Title: Procollagen-lysine,2-oxoglutarate 5-dioxygenase 1 (plod1a), Danio rerio

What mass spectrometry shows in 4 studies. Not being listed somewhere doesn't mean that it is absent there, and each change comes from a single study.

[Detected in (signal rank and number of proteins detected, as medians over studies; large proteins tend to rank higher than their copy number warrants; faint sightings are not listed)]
  embryo  no. 290 of 1500 (1 study)
  larva  no. 850 of 1300 (1 study)
  PAC2 cells  no. 2600 of 6400 (1 study)
  larval trunk  no. 2700 of 5700 (1 study)

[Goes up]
  day 28 (late stationary phase) vs day 4 (early exponential phase) [zebrafish PAC2 embryonic cell line cultured cells]: 2.1-fold (n=3)
  day 18 (early stationary phase) vs day 7 (mid-exponential phase) [zebrafish PAC2 embryonic cell line cultured cells]: 1.7-fold (n=3)